# Bordetella pertussis yidC, Membrane protein insertase YidC [P65622]

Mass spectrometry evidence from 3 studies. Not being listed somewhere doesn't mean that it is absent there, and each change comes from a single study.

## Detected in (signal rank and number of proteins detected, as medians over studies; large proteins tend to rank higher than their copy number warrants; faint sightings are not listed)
- cultured cells: rank 250 of 1500 (3 studies, 120 to 380)

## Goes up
- Bordetella pertussis Tohama I cultured in Steiner-Scholte medium; hfq deletion vs wild type, both in iron-replete medium: 2× (n=4)

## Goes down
- Bordetella pertussis Tohama I cultured in Steiner-Scholte medium; iron-depleted vs iron-replete medium, hfq mutant: 2.1× (n=4)